Title: Y62E10A.10 – ER membrane protein complex subunit 3 in Caenorhabditis elegans

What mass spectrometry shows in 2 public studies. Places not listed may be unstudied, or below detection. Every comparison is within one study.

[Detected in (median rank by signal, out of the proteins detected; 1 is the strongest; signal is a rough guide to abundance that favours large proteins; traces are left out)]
• L4 larva — rank 2400 of 6000 (1 study)
• whole body — rank 2600 of 5800 (2 studies, 1400 to 3800)

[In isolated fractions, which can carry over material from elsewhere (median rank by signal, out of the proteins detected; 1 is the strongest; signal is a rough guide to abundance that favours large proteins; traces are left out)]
• L4 larva, mitochondria — rank 1200 of 5900 (1 study)